**CT35580 (LD10349p), Drosophila melanogaster**

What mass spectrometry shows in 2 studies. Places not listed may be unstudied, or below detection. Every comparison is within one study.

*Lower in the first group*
- P. entomophila infection (6 h) vs uninfected — dissected guts of adult male Drosophila melanogaster — quantified only in male uninfected (n=5)
- P. entomophila infection (16 h) vs uninfected — dissected guts of adult male Drosophila melanogaster — quantified only in male uninfected (n=5)
- P. entomophila infection (16 h) vs uninfected — dissected guts of adult female Drosophila melanogaster — 1.7x (n=5)

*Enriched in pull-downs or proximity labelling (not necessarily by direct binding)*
- detour:GFP pull-down vs GFP alone — anti-GFP pull-downs from Drosophila S2 cells vs anti-GFP pull-downs from Drosophila S2 cells expressing GFP — quantified only in detour:GFP (n=3)